**Tc00.1047053509049.40, Prefoldin subunit in Trypanosoma cruzi**

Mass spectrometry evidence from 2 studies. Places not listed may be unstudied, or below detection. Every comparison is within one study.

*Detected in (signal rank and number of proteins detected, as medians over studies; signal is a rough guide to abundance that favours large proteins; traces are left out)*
• cultured cells | no. 510 of 1900 (1 study)
• cultured cells | no. 520 of 1900 (1 study)
• amastigotes | no. 1200 of 4700 (1 study)
• epimastigotes | no. 1600 of 7500 (1 study)
• trypomastigotes | no. 1500 of 3400 (1 study)